Title: Slit-Robo GAP homolog (srgp-1), Caenorhabditis elegans

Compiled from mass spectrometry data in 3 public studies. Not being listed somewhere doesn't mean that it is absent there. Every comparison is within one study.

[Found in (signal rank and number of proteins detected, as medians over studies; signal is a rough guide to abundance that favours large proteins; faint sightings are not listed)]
- young adult	no. 2600 of 5400 (1 study)
- whole animal	no. 3900 of 6000 (1 study)

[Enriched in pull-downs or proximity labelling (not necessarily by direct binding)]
- TurboID proximity-labelling pull-downs from adult Caenorhabditis elegans; TurboID::NPP-14 pull-down vs TurboID::PIE-1 3'UTR control: 3.2× (n=3)